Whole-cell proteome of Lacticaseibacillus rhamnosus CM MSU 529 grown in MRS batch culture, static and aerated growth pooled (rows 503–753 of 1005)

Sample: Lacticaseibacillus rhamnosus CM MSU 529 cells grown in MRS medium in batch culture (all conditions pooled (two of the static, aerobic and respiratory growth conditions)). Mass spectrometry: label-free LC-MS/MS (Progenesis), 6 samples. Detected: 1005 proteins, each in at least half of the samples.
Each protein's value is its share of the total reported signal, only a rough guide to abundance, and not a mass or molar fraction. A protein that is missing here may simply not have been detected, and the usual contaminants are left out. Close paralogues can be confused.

503. LRHMDP2_369, NADH dehydrogenase	160 ppm
504. dapH, 2,3,4,5-tetrahydropyridine-2,6-dicarboxylate N-acetyltransferase	160 ppm
505. LRHMDP2_2624, Uncharacterized protein	160 ppm
506. LRHMDP2_1556, Phosphomevalonate kinase	160 ppm
507. rny, Ribonuclease Y	160 ppm
508. LRHMDP2_2695, Acetyltransferase	160 ppm
509. LRHMDP2_769, Uncharacterized protein	150 ppm
510. LRHMDP2_295, UPF0145 protein LRHMDP2_295	150 ppm
511. LRHMDP2_1047, Tagatose-6-phosphate kinase	150 ppm
512. LRHMDP2_2573, Putative transcriptional regulator of N-Acetylglucosamine utilization, GntR family	150 ppm
513. LRHMDP2_351, Exonuclease SbcC	150 ppm
514. rsmH, Ribosomal RNA small subunit methyltransferase H	150 ppm
515. LRHMDP2_1125, Cell division protein FtsI	150 ppm
516. murG, UDP-N-acetylglucosamine--N-acetylmuramyl-(pentapeptide) pyrophosphoryl-undecaprenol N-acetylglucosamine transferase	150 ppm
517. proC, Pyrroline-5-carboxylate reductase	150 ppm
518. rex, Redox-sensing transcriptional repressor Rex	150 ppm
519. LRHMDP2_2133, S4 RNA-binding domain-containing protein	150 ppm
520. LRHMDP2_975, Monooxygenase	150 ppm
521. ecfA, Energy-coupling factor transporter ATP-binding protein EcfA	150 ppm
522. metE, 5-methyltetrahydropteroyltriglutamate--homocysteine methyltransferase	150 ppm
523. LRHMDP2_2769, ABC-type polar amino acid transport system ATPase component	150 ppm
524. atpG, ATP synthase gamma chain	150 ppm
525. LRHMDP2_37, Phosphoenolpyruvate-dependent sugar phosphotransferase system EIIC, putative mannose specific	150 ppm
526. LRHMDP2_1277, L-seryl-tRNA(Sec) selenium transferase-related protein	150 ppm
527. LRHMDP2_521, Phosphoglycerate mutase family protein	150 ppm
528. hrcA, Heat-inducible transcription repressor HrcA	150 ppm
529. LRHMDP2_2542, Chromosome (Plasmid) partitioning protein ParA / Sporulation initiation inhibitor protein Soj	140 ppm
530. ezrA, Septation ring formation regulator EzrA	140 ppm
531. carB, Carbamoyl-phosphate synthase large chain	140 ppm
532. dltA, D-alanine--D-alanyl carrier protein ligase	140 ppm
533. LRHMDP2_1536, Transcription regulator	140 ppm
534. LRHMDP2_2188, Uncharacterized protein	140 ppm
535. LRHMDP2_2506, Putative aminotransferase	140 ppm
536. LRHMDP2_704, L-asparaginase	140 ppm
537. coaE, Dephospho-CoA kinase	140 ppm
538. polA, DNA polymerase I	140 ppm
539. galT, Galactose-1-phosphate uridylyltransferase	140 ppm
540. LRHMDP2_338, Haloacid dehalogenase-like hydrolase	140 ppm
541. LRHMDP2_2499, GTP pyrophosphokinase	140 ppm
542. LRHMDP2_2281, Glycosyltransferase	140 ppm
543. LRHMDP2_2009, Internalin J	140 ppm
544. uvrB, UvrABC system protein B	140 ppm
545. gyrB, DNA gyrase subunit B	130 ppm
546. LRHMDP2_1002, UPF0346 protein LRHMDP2_1002	130 ppm
547. LRHMDP2_2787, Uncharacterized protein	130 ppm
548. ybeY, Endoribonuclease YbeY	130 ppm
549. LRHMDP2_2507, Glutathione peroxidase	130 ppm
550. LRHMDP2_1890, Osmotically activated L-carnitine/choline ABC transporter substrate-binding protein OpuCC	130 ppm
551. LRHMDP2_247, Flagellar hook-length control protein FliK	130 ppm
552. LRHMDP2_1532, Putative pheromone cAM373 lipoprotein CamS	130 ppm
553. LRHMDP2_1733, Oligopeptide ABC transporter periplasmic oligopeptide-binding protein OppA	130 ppm
554. LRHMDP2_570, Cyclopropane-fatty-acyl-phospholipid synthase	130 ppm
555. LRHMDP2_84, Cell division protein FtsI	130 ppm
556. cshB, DEAD-box ATP-dependent RNA helicase CshB	130 ppm
557. LRHMDP2_490, Glycogen biosynthesis protein GlgD, glucose-1-phosphate adenylyltransferase family	130 ppm
558. LRHMDP2_2880, Fhu operon transcription regulator	130 ppm
559. LRHMDP2_1817, Ribonucleotide reductase of class III (Anaerobic), large subunit	130 ppm
560. murA, UDP-N-acetylglucosamine 1-carboxyvinyltransferase	130 ppm
561. LRHMDP2_402, Acetyltransferase GNAT family	130 ppm
562. cca, CCA-adding enzyme	130 ppm
563. LRHMDP2_1261, Hydrolase (HAD superfamily)	130 ppm
564. LRHMDP2_1278, 4-Hydroxy-2-oxoglutarate aldolase	130 ppm
565. LRHMDP2_1462, ABC transporter periplasmic spermidine putrescine-binding protein PotD	130 ppm
566. cysS, Cysteine--tRNA ligase	130 ppm
567. LRHMDP2_548, Sugar kinase ribokinase family	120 ppm
568. ftsY, Signal recognition particle receptor FtsY	120 ppm
569. LRHMDP2_1211, Nicotinamidase	120 ppm
570. LRHMDP2_2814, Peroxide stress regulator PerR, FUR family	120 ppm
571. mraZ, Transcriptional regulator MraZ	120 ppm
572. LRHMDP2_1272, Uncharacterized protein	120 ppm
573. LRHMDP2_630, Asparagine synthetase	120 ppm
574. LRHMDP2_764, (p)ppGpp synthase	120 ppm
575. LRHMDP2_2791, Zinc ABC transporter periplasmic-binding protein ZnuA	120 ppm
576. LRHMDP2_705, Acyl-ACP thioesterase	120 ppm
577. LRHMDP2_2870, DD-transpeptidase	120 ppm
578. LRHMDP2_1911, D-mannonate oxidoreductase	120 ppm
579. LRHMDP2_2865, Aminotransferase	120 ppm
580. LRHMDP2_1683, Threonylcarbamoyl-AMP synthase	120 ppm
581. LRHMDP2_470, UDP-glucose 4-epimerase	120 ppm
582. argS, Arginine--tRNA ligase	120 ppm
583. LRHMDP2_2267, Uncharacterized protein	110 ppm
584. argR, Arginine repressor	110 ppm
585. LRHMDP2_2001, Acetyltransferase (Putative)	110 ppm
586. LRHMDP2_274, PTS system trehalose-specific IIA/IIB/IIC component	110 ppm
587. LRHMDP2_389, Malolactic enzyme	110 ppm
588. LRHMDP2_1710, Iron-sulfur cluster assembly protein SufD	110 ppm
589. LRHMDP2_1030, S1 RNA binding domain-containing protein	110 ppm
590. LRHMDP2_2675, tRNA-dihydrouridine synthase	110 ppm
591. LRHMDP2_1448, Hydrolase HAD superfamily, Cof family	110 ppm
592. LRHMDP2_1509, Prophage Lp3 protein 18	110 ppm
593. mutS2, Endonuclease MutS2	110 ppm
594. LRHMDP2_2789, Uncharacterized protein	110 ppm
595. LRHMDP2_1666, Dipeptidase	110 ppm
596. LRHMDP2_691, Cell envelope-associated transcriptional attenuator LytR-CpsA-Psr, subfamily F2	110 ppm
597. pyrC, Dihydroorotase	110 ppm
598. LRHMDP2_1726, L-serine dehydratase	110 ppm
599. LRHMDP2_1924, NADH:flavin oxidoreductase Old Yellow Enzyme family	110 ppm
600. LRHMDP2_2500, Adenylate cyclase	110 ppm
601. glgC, Glucose-1-phosphate adenylyltransferase	110 ppm
602. ftsA, Cell division protein FtsA	110 ppm
603. LRHMDP2_1455, Exodeoxyribonuclease III	110 ppm
604. LRHMDP2_620, Inner membrane protein YqiK	110 ppm
605. LRHMDP2_2550, Putative dinucleotide-binding enzyme	110 ppm
606. LRHMDP2_25, Glycerol-3-phosphate ABC transporter periplasmic glycerol-3-phosphate-binding protein	100 ppm
607. fmt, Methionyl-tRNA formyltransferase	100 ppm
608. sigA, RNA polymerase sigma factor SigA	100 ppm
609. thyA, Thymidylate synthase	100 ppm
610. LRHMDP2_325, PTS system galactose-specific IIB component	100 ppm
611. LRHMDP2_579, Enoyl-[acyl-carrier-protein] reductase	100 ppm
612. LRHMDP2_577, 3-oxoacyl-[acyl-carrier protein] reductase	100 ppm
613. deoD, Purine nucleoside phosphorylase DeoD-type	100 ppm
614. parE, DNA topoisomerase 4 subunit B	100 ppm
615. LRHMDP2_1395, Phosphate-specific transport system accessory protein PhoU	100 ppm
616. LRHMDP2_2394, 5-nucleotidase YjjG	100 ppm
617. LRHMDP2_1364, DNA translocase FtsK	100 ppm
618. LRHMDP2_1441, Lactamase_B domain-containing protein	100 ppm
619. LRHMDP2_1732, Histidinol-phosphatase	100 ppm
620. tgt, Queuine tRNA-ribosyltransferase	100 ppm
621. LRHMDP2_904, Acylphosphatase	99 ppm
622. LRHMDP2_2561, Glyoxylate reductase / Glyoxylate reductase / Hydroxypyruvate reductase	99 ppm
623. LRHMDP2_1176, Oligopeptide ABC transporter periplasmic oligopeptide-binding protein OppA	99 ppm
624. der	99 ppm
625. LRHMDP2_488, Alpha-1,4 glucan phosphorylase	99 ppm
626. mutL, DNA mismatch repair protein MutL	98 ppm
627. LRHMDP2_2823, DNA-damage-inducible protein	97 ppm
628. LRHMDP2_48, Uncharacterized protein	97 ppm
629. LRHMDP2_2125, RNA-binding protein Jag	97 ppm
630. LRHMDP2_1544, Putative stomatin/prohibitin-family membrane protease subunit YbbK	96 ppm
631. LRHMDP2_207, Ubiquinone/menaquinone biosynthesis methyltransferase UBIE	96 ppm
632. LRHMDP2_1711, Cysteine desulfurase	96 ppm
633. cmk, Cytidylate kinase	96 ppm
634. LRHMDP2_1151, GAF domain protein	95 ppm
635. LRHMDP2_1951, Aldo/keto reductase	95 ppm
636. LRHMDP2_216, Oxidoreductase of aldo/keto reductase family, subgroup 1	95 ppm
637. LRHMDP2_2017, Glycolate dehydrogenase, subunit GlcD	95 ppm
638. kduI, 4-deoxy-L-threo-5-hexosulose-uronate ketol-isomerase	95 ppm
639. LRHMDP2_2200, Pur operon repressor	94 ppm
640. LRHMDP2_892, Two component transcriptional regulator VraR	94 ppm
641. thiI, Probable tRNA sulfurtransferase	93 ppm
642. LRHMDP2_189, OsmC/Ohr family protein	93 ppm
643. LRHMDP2_1297, PTS system N-acetylgalactosamine-and galactosamine-specific IIA component	93 ppm
644. LRHMDP2_1585, Adenylosuccinate lyase	92 ppm
645. LRHMDP2_2243, Beta-propeller domains of methanol dehydrogenase type	92 ppm
646. zwf, Glucose-6-phosphate 1-dehydrogenase	92 ppm
647. LRHMDP2_1530, ATP-dependent DNA helicase	92 ppm
648. LRHMDP2_167, Hydrolase (HAD superfamily)	92 ppm
649. LRHMDP2_1945, Three-component quorum-sensing regulatory system sensor histidine kinase	91 ppm
650. LRHMDP2_2382, CBS domain protein	91 ppm
651. LRHMDP2_2235, Exopolyphosphatase	91 ppm
652. tmk, Thymidylate kinase	90 ppm
653. LRHMDP2_780, Uncharacterized protein	90 ppm
654. LRHMDP2_2414, DNA-binding response regulator	89 ppm
655. LRHMDP2_2476, 2-hydroxy-3-oxopropionate reductase	89 ppm
656. LRHMDP2_1184, Protein tyrosine/serine phosphatase	89 ppm
657. LRHMDP2_1454, Exonuclease	89 ppm
658. minC, Probable septum site-determining protein MinC	88 ppm
659. LRHMDP2_2611, Uncharacterized protein	88 ppm
660. LRHMDP2_2305, Uncharacterized protein	87 ppm
661. LRHMDP2_1470, Putative secreted protein	87 ppm
662. LRHMDP2_493, Branched-chain-amino-acid aminotransferase	87 ppm
663. ppk, Polyphosphate kinase	86 ppm
664. LRHMDP2_615, Probably carbamoylphosphate synthase large subunit, evidenced by COGnitor	86 ppm
665. LRHMDP2_1765, Oligopeptide ABC transporter periplasmic oligopeptide-binding protein OppA	86 ppm
666. LRHMDP2_2579, Calcium-transporting ATPase	86 ppm
667. LRHMDP2_1149, Cysteine desulfurase	86 ppm
668. LRHMDP2_476, Uncharacterized protein	85 ppm
669. LRHMDP2_1014, TPR-repeat-containing protein putative component of Menaquinone-cytochrome C reductase	85 ppm
670. mfd, Transcription-repair-coupling factor	85 ppm
671. LRHMDP2_2511, Pseudouridine synthase	84 ppm
672. LRHMDP2_533, Uncharacterized protein	84 ppm
673. galK, Galactokinase	84 ppm
674. LRHMDP2_2540, Uncharacterized protein	84 ppm
675. gatD, Lipid II isoglutaminyl synthase (glutamine-hydrolyzing) subunit GatD	84 ppm
676. LRHMDP2_306, ATPase components of ABC transporter with duplicated ATPase domain	84 ppm
677. recA, Protein RecA	83 ppm
678. LRHMDP2_2392, DD-transpeptidase	82 ppm
679. LRHMDP2_2496, FAD:protein FMN transferase	82 ppm
680. pth, Peptidyl-tRNA hydrolase	82 ppm
681. LRHMDP2_1416, Nucleotide-binding protein LRHMDP2_1416	82 ppm
682. LRHMDP2_1289, 2-deoxy-D-gluconate 3-dehydrogenase	81 ppm
683. tyrS, Tyrosine--tRNA ligase	81 ppm
684. LRHMDP2_1139, Cell shape-determining protein MreC	81 ppm
685. LRHMDP2_11, Cell surface hydrolase (Putative)	81 ppm
686. LRHMDP2_1109, 5-bromo-4-chloroindolyl phosphate hydrolysis protein	81 ppm
687. LRHMDP2_500, Tyrosine-protein phosphatase	80 ppm
688. LRHMDP2_1136, Cell division inhibitor MinD	80 ppm
689. murB, UDP-N-acetylenolpyruvoylglucosamine reductase	79 ppm
690. LRHMDP2_2205, Veg protein	78 ppm
691. LRHMDP2_345, Esterase/lipase	78 ppm
692. LRHMDP2_375, Alcohol dehydrogenase	78 ppm
693. uvrA, UvrABC system protein A	77 ppm
694. LRHMDP2_530, LUD_dom domain-containing protein	77 ppm
695. rnpA, Ribonuclease P protein component	77 ppm
696. pyrF, Orotidine 5-phosphate decarboxylase	76 ppm
697. LRHMDP2_2742, Uncharacterized protein	76 ppm
698. LRHMDP2_2273, Glutamate transport ATP-binding protein	76 ppm
699. asd, Aspartate-semialdehyde dehydrogenase	76 ppm
700. LRHMDP2_2811, Aminotransferase	75 ppm
701. rnmV, Ribonuclease M5	75 ppm
702. LRHMDP2_2626, Uncharacterized protein	74 ppm
703. LRHMDP2_1771, Diadenosine tetraphosphatase related serine/threonine protein phosphatase	74 ppm
704. LRHMDP2_1834, Cyclic-di-AMP phosphodiesterase	74 ppm
705. LRHMDP2_654, Pyrimidine-nucleoside phosphorylase	74 ppm
706. LRHMDP2_1293, Unsaturated glucuronyl hydrolase	74 ppm
707. LRHMDP2_2218, Transcriptional regulator, PbsX family	73 ppm
708. rimM, Ribosome maturation factor RimM	73 ppm
709. LRHMDP2_998, Ribosome biogenesis GTPase A	73 ppm
710. LRHMDP2_1713, Iron-sulfur cluster assembly protein SufB	73 ppm
711. LRHMDP2_2867, Chromosome replication initiation protein dnaD	73 ppm
712. LRHMDP2_56, Tripeptide aminopeptidase	73 ppm
713. LRHMDP2_2378, Uncharacterized protein	73 ppm
714. LRHMDP2_2170, Alanine racemase	72 ppm
715. LRHMDP2_2432, DegV family protein	72 ppm
716. LRHMDP2_576, 3-oxoacyl-[acyl-carrier-protein] synthase 2	72 ppm
717. LRHMDP2_1005, Lipase/acylhydrolase	71 ppm
718. LRHMDP2_522, Oligopeptide transport ATP-binding protein OppF	71 ppm
719. dnaA, Chromosomal replication initiator protein DnaA	70 ppm
720. ispE, 4-diphosphocytidyl-2-C-methyl-D-erythritol kinase	70 ppm
721. LRHMDP2_2020, TrmH family tRNA/rRNA methyltransferase YacO	70 ppm
722. LRHMDP2_2269, bPH_2 domain-containing protein	70 ppm
723. LRHMDP2_916, GTP-binding protein YqeH, required for biogenesis of 30S ribosome subunit	70 ppm
724. pyrE, Orotate phosphoribosyltransferase	69 ppm
725. LRHMDP2_184, Uncharacterized protein	68 ppm
726. LRHMDP2_1674, Lipid A export ATP-binding/permease protein MsbA	68 ppm
727. gmk, Guanylate kinase	68 ppm
728. LRHMDP2_860, DNA repair protein RecN	68 ppm
729. LRHMDP2_863, Geranyltranstransferase	67 ppm
730. LRHMDP2_590, Transcriptional regulator, MarR family	67 ppm
731. prfC, Peptide chain release factor 3	67 ppm
732. LRHMDP2_1106, 5-methylthioadenosine/S-adenosylhomocysteine nucleosidase	67 ppm
733. smpB, SsrA-binding protein	67 ppm
734. LRHMDP2_675, Magnesium and cobalt efflux protein, hemolysins-like protein	66 ppm
735. LRHMDP2_1574, Uncharacterized protein	66 ppm
736. LRHMDP2_466, Uncharacterized protein	65 ppm
737. potA, Spermidine/putrescine import ATP-binding protein PotA	65 ppm
738. LRHMDP2_2869, dCMP deaminase / Late competence protein ComEB	65 ppm
739. LRHMDP2_815, 1-acyl-sn-glycerol-3-phosphate acyltransferase	64 ppm
740. LRHMDP2_2419, Fumarylacetoacetate hydrolase family protein	64 ppm
741. LRHMDP2_762, Hydrolase haloacid dehalogenase-like family	64 ppm
742. LRHMDP2_2635, Oxaloacetate decarboxylase alpha chain	63 ppm
743. LRHMDP2_711, Uncharacterized protein	63 ppm
744. LRHMDP2_829, UPF0122 protein LRHMDP2_829	63 ppm
745. rpmI, 50S ribosomal protein L35	63 ppm
746. folD, Bifunctional protein FolD	63 ppm
747. LRHMDP2_2431, ADP-ribose pyrophosphatase	62 ppm
748. obg	62 ppm
749. LRHMDP2_2693, PTS system cellobiose-specific IIB component	62 ppm
750. LRHMDP2_915, RNA binding protein	62 ppm
751. LRHMDP2_902, rRNA methylase	62 ppm
752. LRHMDP2_1588, Lipoteichoic acid synthase LtaS Type IIb	61 ppm
753. LRHMDP2_2251, L-proline glycine betaine ABC transport system permease protein ProV	61 ppm